# Proteins detected in ten-cell samples of untreated human U-2 OS osteosarcoma cells [1-253 of 507]

Groups of ten cells of the human osteosarcoma line U-2 OS were sorted by flow cytometry into wells, lysed with a mild detergent and digested in the well. They were then analysed by label-free data-independent mass spectrometry (diaPASEF). Samples of this size serve as the higher-input matching reference in single-cell searches. These cells are the untreated controls of an interferon-gamma response experiment.

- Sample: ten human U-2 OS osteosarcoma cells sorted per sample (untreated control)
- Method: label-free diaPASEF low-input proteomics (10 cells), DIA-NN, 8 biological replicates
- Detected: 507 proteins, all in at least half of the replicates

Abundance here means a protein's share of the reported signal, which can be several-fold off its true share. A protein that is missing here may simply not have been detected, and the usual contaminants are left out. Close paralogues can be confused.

symbol	name	amount (%)	found in
H2AX/H2AC21	Histone H2AX	29	8/8
H2BC5/H2BC1/H2BC14	Histone H2B type 1-D	12	8/8
H1-4/H1-2	Histone H1.4	3.9	8/8
VIM	Vimentin	3.7	8/8
H3-3A/H3-7	Histone H3.3	1.4	8/8
HNRNPA2B1	Heterogeneous nuclear ribonucleoproteins A2/B1	1.4	8/8
ACTBL2	Beta-actin-like protein 2	1.2	8/8
ACTB/ACTA2/ACTG1/…	Actin, cytoplasmic 1	1.1	8/8
HSPE1	10 kDa heat shock protein, mitochondrial	1.1	8/8
DHRS2	Dehydrogenase/reductase SDR family member 2, mitochondrial	0.94	8/8
HSPD1	60 kDa heat shock protein, mitochondrial	0.9	8/8
H2AZ1/H2AZ2	Histone H2A.Z	0.77	8/8
H1-0	Histone H1.0	0.71	8/8
ATP5F1A	ATP synthase F(1) complex subunit alpha, mitochondrial	0.63	8/8
HSPA9	Stress-70 protein, mitochondrial	0.58	8/8
SRSF3	Serine/arginine-rich splicing factor 3	0.58	8/8
GAPDH	Glyceraldehyde-3-phosphate dehydrogenase	0.52	8/8
HNRNPC	Heterogeneous nuclear ribonucleoproteins C1/C2	0.47	8/8
HSP90B1	Endoplasmin	0.46	8/8
GANAB	Neutral alpha-glucosidase AB	0.43	8/8
PHB1	Prohibitin 1	0.41	8/8
PLEC	Plectin	0.38	8/8
PDIA3	Protein disulfide-isomerase A3	0.36	8/8
H1-1	Histone H1.1	0.34	8/8
ITGA3	Integrin alpha-3	0.33	8/8
HSPA5	Endoplasmic reticulum chaperone BiP	0.33	8/8
PDIA6	Protein disulfide-isomerase A6	0.33	8/8
SERPINH1	Serpin H1	0.31	8/8
VDAC2	Non-selective voltage-gated ion channel VDAC2	0.31	8/8
LMNB1	Lamin-B1	0.29	8/8
ELAVL1	ELAV-like protein 1	0.29	8/8
HNRNPA1	Heterogeneous nuclear ribonucleoprotein A1	0.28	8/8
LMNA	Prelamin-A/C	0.27	8/8
MACROH2A1	Core histone macro-H2A.1	0.27	8/8
ATP5F1B	ATP synthase F(1) complex subunit beta, mitochondrial	0.26	8/8
RAB11A/RAB11B	Ras-related protein Rab-11A	0.24	8/8
RPL3	Large ribosomal subunit protein uL3	0.24	8/8
UQCRFS1P1/UQCRFS1	Putative cytochrome b-c1 complex subunit Rieske-like protein 1	0.24	8/8
H1-2	Histone H1.2	0.23	8/8
MDH2	Malate dehydrogenase, mitochondrial	0.23	8/8
HNRNPU	Heterogeneous nuclear ribonucleoprotein U	0.23	8/8
ANXA2	Annexin A2	0.22	8/8
ERP29	Endoplasmic reticulum resident protein 29	0.22	8/8
RPL6	Large ribosomal subunit protein eL6	0.22	8/8
CALM1/CALM2/CALM3	Calmodulin-1	0.22	8/8
RPL27A	Large ribosomal subunit protein uL15	0.21	8/8
SRSF7	Serine/arginine-rich splicing factor 7	0.21	8/8
P4HB	Protein disulfide-isomerase	0.2	8/8
HADHB	Trifunctional enzyme subunit beta, mitochondrial	0.2	8/8
TFRC	Transferrin receptor protein 1	0.19	8/8
H3-7	Histone H3-7	0.19	8/8
LMNB2	Lamin-B2	0.19	8/8
HNRNPA3	Heterogeneous nuclear ribonucleoprotein A3	0.18	8/8
SLIRP	SRA stem-loop-interacting RNA-binding protein, mitochondrial	0.18	8/8
HNRNPM	Heterogeneous nuclear ribonucleoprotein M	0.18	8/8
HNRNPR/SYNCRIP	Heterogeneous nuclear ribonucleoprotein R	0.18	8/8
SFPQ	Splicing factor, proline- and glutamine-rich	0.18	8/8
FAU	Ubiquitin-like FUBI-ribosomal protein eS30 fusion protein	0.17	8/8
RALY	RNA-binding protein Raly	0.17	8/8
SHMT2	Serine hydroxymethyltransferase, mitochondrial	0.17	8/8
SSR4	Translocon-associated protein subunit delta	0.17	8/8
NONO	Non-POU domain-containing octamer-binding protein	0.16	8/8
COX5A	Cytochrome c oxidase subunit 5A, mitochondrial	0.16	8/8
TUFM	Elongation factor Tu, mitochondrial	0.16	8/8
RPN1	Dolichyl-diphosphooligosaccharide--protein glycosyltransferase subunit 1	0.16	8/8
PHB2	Prohibitin-2	0.16	8/8
RPL12	Large ribosomal subunit protein uL11	0.15	8/8
HSPA8	Heat shock cognate 71 kDa protein	0.15	8/8
FDXR	NADPH:adrenodoxin oxidoreductase, mitochondrial	0.15	8/8
DSP	Desmoplakin	0.15	8/8
RPL22	Large ribosomal subunit protein eL22	0.14	8/8
COX5B	Cytochrome c oxidase subunit 5B, mitochondrial	0.14	8/8
DDOST	Dolichyl-diphosphooligosaccharide--protein glycosyltransferase 48 kDa subunit	0.14	8/8
TMED10	Transmembrane emp24 domain-containing protein 10	0.14	8/8
RPL15	Large ribosomal subunit protein eL15	0.14	8/8
MATR3	Matrin-3	0.14	8/8
TUBA1B/TUBA1C	Tubulin alpha-1B chain	0.14	8/8
SLC25A3	Solute carrier family 25 member 3	0.13	8/8
RPL7A	Large ribosomal subunit protein eL8	0.13	8/8
CKAP4	Cytoskeleton-associated protein 4	0.13	8/8
RPS4X	Small ribosomal subunit protein eS4, X isoform	0.13	8/8
SFXN1	Sideroflexin-1	0.13	8/8
RCN1	Reticulocalbin-1	0.13	8/8
RPL13	Large ribosomal subunit protein eL13	0.13	8/8
AIFM1	Apoptosis-inducing factor 1, mitochondrial	0.13	7/8
ATP5PO	ATP synthase peripheral stalk subunit OSCP, mitochondrial	0.13	8/8
RPS23	Small ribosomal subunit protein uS12	0.13	8/8
NPM1	Nucleophosmin	0.13	8/8
CS	Citrate synthase, mitochondrial	0.12	8/8
RPS7	Small ribosomal subunit protein eS7	0.12	8/8
RPL31	Large ribosomal subunit protein eL31	0.12	8/8
SRSF1	Serine/arginine-rich splicing factor 1	0.12	8/8
ITGB1	Integrin beta-1	0.12	7/8
MTHFD2	Bifunctional methylenetetrahydrofolate dehydrogenase/cyclohydrolase, mitochondrial	0.12	7/8
EMD	Emerin	0.12	8/8
ATP5ME	ATP synthase F(0) complex subunit e, mitochondrial	0.12	8/8
PPIB	Peptidyl-prolyl cis-trans isomerase B	0.11	8/8
MYL6	Myosin light polypeptide 6	0.11	7/8
TOP2A	DNA topoisomerase 2-alpha	0.11	7/8
LYZ	Lysozyme C	0.11	7/8
PRKCSH	Glucosidase 2 subunit beta	0.11	8/8
SLC25A5	ADP/ATP translocase 2	0.11	8/8
TUBA4A	Tubulin alpha-4A chain	0.11	8/8
HSPB1	Heat shock protein beta-1	0.11	8/8
SRSF6	Serine/arginine-rich splicing factor 6	0.11	8/8
PDIA4	Protein disulfide-isomerase A4	0.11	8/8
RPL26	Large ribosomal subunit protein uL24	0.11	8/8
RPL7	Large ribosomal subunit protein uL30	0.11	8/8
ARG1	Arginase-1	0.11	8/8
MT-CO2	Cytochrome c oxidase subunit 2	0.1	8/8
HNRNPH3	Heterogeneous nuclear ribonucleoprotein H3	0.1	8/8
HNRNPA0	Heterogeneous nuclear ribonucleoprotein A0	0.1	7/8
ACO2	Aconitate hydratase, mitochondrial	0.1	8/8
DHX9	ATP-dependent RNA helicase A	0.1	8/8
HNRNPL	Heterogeneous nuclear ribonucleoprotein L	0.1	8/8
HNRNPD	Heterogeneous nuclear ribonucleoprotein D0	0.1	8/8
TRA2B	Transformer-2 protein homolog beta	0.1	8/8
VCP	Transitional endoplasmic reticulum ATPase	0.097	8/8
H4C1	Histone H4	0.097	8/8
RPL29	Large ribosomal subunit protein eL29	0.096	8/8
RPL8	Large ribosomal subunit protein uL2	0.094	8/8
CTSB	Cathepsin B	0.094	8/8
TRAP1	Heat shock protein 75 kDa, mitochondrial	0.092	8/8
PGRMC1	Membrane-associated progesterone receptor component 1	0.092	8/8
HADHA	Trifunctional enzyme subunit alpha, mitochondrial	0.091	8/8
COX4I1	Cytochrome c oxidase subunit 4 isoform 1, mitochondrial	0.091	8/8
EIF4A3	Eukaryotic initiation factor 4A-III	0.091	8/8
EEF1A1/EEF1A1P5	Elongation factor 1-alpha 1	0.09	8/8
COX6C	Cytochrome c oxidase subunit 6C	0.089	8/8
PGRMC2	Membrane-associated progesterone receptor component 2	0.088	8/8
LRRC59	Leucine-rich repeat-containing protein 59	0.087	8/8
GRSF1	G-rich sequence factor 1	0.087	7/8
ETFB	Electron transfer flavoprotein subunit beta	0.087	8/8
RPS8	Small ribosomal subunit protein eS8	0.086	8/8
MRPS28	Small ribosomal subunit protein bS1m	0.086	7/8
PABPN1	Polyadenylate-binding protein 2	0.085	8/8
UQCRC1	Cytochrome b-c1 complex subunit 1, mitochondrial	0.085	8/8
S100A9	Protein S100-A9	0.083	7/8
RPS9	Small ribosomal subunit protein uS4	0.083	8/8
RPS14	Small ribosomal subunit protein uS11	0.082	8/8
DDX5	Probable ATP-dependent RNA helicase DDX5	0.081	7/8
H2BC11/H2BC17/H2BC3/…	Histone H2B type 1-J	0.081	7/8
RBMX	RNA-binding motif protein, X chromosome	0.08	8/8
SAFB	Scaffold attachment factor B1	0.08	7/8
NNT	NAD(P) transhydrogenase, mitochondrial	0.077	8/8
H1-10	Histone H1.10	0.077	8/8
CYC1	Cytochrome c1, heme protein, mitochondrial	0.076	8/8
PTBP1	Polypyrimidine tract-binding protein 1	0.076	8/8
FKBP9	Peptidyl-prolyl cis-trans isomerase FKBP9	0.076	7/8
LRPPRC	Leucine-rich PPR motif-containing protein, mitochondrial	0.076	7/8
RPL4	Large ribosomal subunit protein uL4	0.075	8/8
HNRNPH1/HNRNPH2	Heterogeneous nuclear ribonucleoprotein H	0.075	8/8
P4HA2	Prolyl 4-hydroxylase subunit alpha-2	0.074	7/8
ACAT1	Acetyl-CoA acetyltransferase, mitochondrial	0.074	8/8
RPL19	Large ribosomal subunit protein eL19	0.073	8/8
TFAM	Transcription factor A, mitochondrial	0.072	7/8
PARP1	Poly [ADP-ribose] polymerase 1	0.072	7/8
EPHX1	Epoxide hydrolase 1	0.071	6/8
FLNA	Filamin-A	0.071	8/8
NES	Nestin	0.071	7/8
RAB1A	Ras-related protein Rab-1A	0.07	8/8
SLC3A2	Amino acid transporter heavy chain SLC3A2	0.07	7/8
RPL11	Large ribosomal subunit protein uL5	0.07	8/8
CLTC	Clathrin heavy chain 1	0.07	8/8
GNG12	Guanine nucleotide-binding protein G(I)/G(S)/G(O) subunit gamma-12	0.069	8/8
EIF6	Eukaryotic translation initiation factor 6	0.068	7/8
GNAI2/GNAI3	Guanine nucleotide-binding protein G(i) subunit alpha-2	0.067	4/8
SFXN3	Sideroflexin-3	0.067	8/8
FBL	rRNA 2'-O-methyltransferase fibrillarin	0.066	8/8
ACOT2/ACOT1	Acyl-coenzyme A thioesterase 2, mitochondrial	0.066	7/8
CHCHD3	MICOS complex subunit MIC19	0.066	7/8
BCAP31	B-cell receptor-associated protein 31	0.066	8/8
RAB10	Ras-related protein Rab-10	0.065	8/8
ALDH18A1	Delta-1-pyrroline-5-carboxylate synthase	0.065	7/8
ILF3	Interleukin enhancer-binding factor 3	0.065	8/8
ATP5IF1	ATPase inhibitor, mitochondrial	0.065	8/8
IMMT	MICOS complex subunit MIC60	0.065	8/8
RAB7A	Ras-related protein Rab-7a	0.064	8/8
RPS19	Small ribosomal subunit protein eS19	0.064	8/8
RPL23A	Large ribosomal subunit protein uL23	0.064	8/8
NOP2	28S rRNA (cytosine(4447)-C(5))-methyltransferase	0.064	7/8
RPS25	Small ribosomal subunit protein eS25	0.063	8/8
GPC1	Glypican-1	0.063	7/8
RPS6	Small ribosomal subunit protein eS6	0.063	8/8
SSBP1	Single-stranded DNA-binding protein, mitochondrial	0.063	8/8
PKM	Pyruvate kinase PKM	0.062	8/8
MYH9	Myosin-9	0.062	8/8
SEC22B	Vesicle-trafficking protein SEC22b	0.061	8/8
ORC1	Origin recognition complex subunit 1	0.061	5/8
LBR	Delta(14)-sterol reductase LBR	0.061	7/8
FTSJ3	pre-rRNA 2'-O-ribose RNA methyltransferase FTSJ3	0.061	7/8
BSG	Basigin	0.06	5/8
ALDH6A1	Methylmalonate-semialdehyde/malonate-semialdehyde dehydrogenase [acylating], mitochondrial	0.06	7/8
DDX21	Nucleolar RNA helicase 2	0.059	7/8
APMAP	Adipocyte plasma membrane-associated protein	0.059	7/8
TMX1	Thioredoxin-related transmembrane protein 1	0.059	7/8
HSPA6	Heat shock 70 kDa protein 6	0.059	7/8
LMAN1	Protein ERGIC-53	0.059	8/8
FUBP3	Far upstream element-binding protein 3	0.059	8/8
TMPO	Lamina-associated polypeptide 2, isoforms beta/gamma	0.058	8/8
VDAC1	Non-selective voltage-gated ion channel VDAC1	0.058	7/8
HYOU1	Hypoxia up-regulated protein 1	0.058	8/8
ATP1A1	Sodium/potassium-transporting ATPase subunit alpha-1	0.058	7/8
UFL1	E3 UFM1-protein ligase 1	0.057	8/8
ATP5MG	ATP synthase F(0) complex subunit g, mitochondrial	0.057	8/8
PRDX3	Thioredoxin-dependent peroxide reductase, mitochondrial	0.057	7/8
EEF2	Elongation factor 2	0.057	8/8
BOP1	Ribosome biogenesis protein BOP1	0.057	7/8
RPL24	Large ribosomal subunit protein eL24	0.057	8/8
JUP	Junction plakoglobin	0.056	8/8
ATP5F1D	ATP synthase F(1) complex subunit delta, mitochondrial	0.056	8/8
ATP5F1C	ATP synthase F(1) complex subunit gamma, mitochondrial	0.056	8/8
RAB6A	Ras-related protein Rab-6A	0.055	5/8
LAMTOR1	Ragulator complex protein LAMTOR1	0.055	7/8
MLEC	Malectin	0.055	7/8
RAN	GTP-binding nuclear protein Ran	0.055	8/8
TRA2A	Transformer-2 protein homolog alpha	0.055	7/8
ZMPSTE24	CAAX prenyl protease 1 homolog	0.054	8/8
LGALS7	Galectin-7	0.054	6/8
LDHA	L-lactate dehydrogenase A chain	0.054	8/8
RBM14	RNA-binding protein 14	0.054	8/8
PRDX5	Peroxiredoxin-5, mitochondrial	0.054	8/8
RAB18	Ras-related protein Rab-18	0.054	8/8
RPL18	Large ribosomal subunit protein eL18	0.054	8/8
CAT	Catalase	0.053	8/8
RPL28	Large ribosomal subunit protein eL28	0.053	8/8
PRDX2	Peroxiredoxin-2	0.053	7/8
OAT	Ornithine aminotransferase, mitochondrial	0.053	7/8
GOT2	Aspartate aminotransferase, mitochondrial	0.053	8/8
RPS27A	Ubiquitin-ribosomal protein eS31 fusion protein	0.052	8/8
HSD17B4	Peroxisomal multifunctional enzyme type 2	0.052	8/8
RPS11	Small ribosomal subunit protein uS17	0.052	8/8
RPL10A	Large ribosomal subunit protein uL1	0.052	8/8
PPIA	Peptidyl-prolyl cis-trans isomerase A	0.051	8/8
RCN3	Reticulocalbin-3	0.051	7/8
YME1L1	ATP-dependent zinc metalloprotease YME1L1	0.051	7/8
NDUFS1	NADH-ubiquinone oxidoreductase 75 kDa subunit, mitochondrial	0.05	8/8
RAP1B/RAP1A	Ras-related protein Rap-1b	0.05	8/8
PNPT1	Polyribonucleotide nucleotidyltransferase 1, mitochondrial	0.049	8/8
SRSF9	Serine/arginine-rich splicing factor 9	0.049	8/8
MYO1C	Unconventional myosin-Ic	0.049	8/8
RPL27	Large ribosomal subunit protein eL27	0.049	8/8
AHNAK	Neuroblast differentiation-associated protein AHNAK	0.049	8/8
ACADVL	Very long-chain specific acyl-CoA dehydrogenase, mitochondrial	0.049	8/8
SPCS2	Signal peptidase complex subunit 2	0.049	8/8
PLOD1	Procollagen-lysine,2-oxoglutarate 5-dioxygenase 1	0.048	7/8
COLGALT1	Procollagen galactosyltransferase 1	0.048	7/8
PSMB6	Proteasome subunit beta type-6	0.048	7/8
SCCPDH	Saccharopine dehydrogenase-like oxidoreductase	0.048	7/8
HSP90AB1	Heat shock protein HSP 90-beta	0.048	7/8
ALCAM	CD166 antigen	0.048	7/8
PPIF	Peptidyl-prolyl cis-trans isomerase F, mitochondrial	0.048	8/8
RSL1D1	Ribosomal L1 domain-containing protein 1	0.047	7/8

Histones, especially H2AX and H2B, top the list, alongside vimentin, actin, hnRNPs and the mitochondrial chaperones HSPD1 and HSPE1. ER folding enzymes (PDIA3, PDIA6, P4HB, BiP, endoplasmin) and the collagen chaperone SERPINH1 are also prominent, consistent with a matrix-producing mesenchymal cell. Values are each protein's share of total measured protein intensity, not absolute amounts. The replicates are ten-cell samples sorted from one cell line, not independent cultures or donors.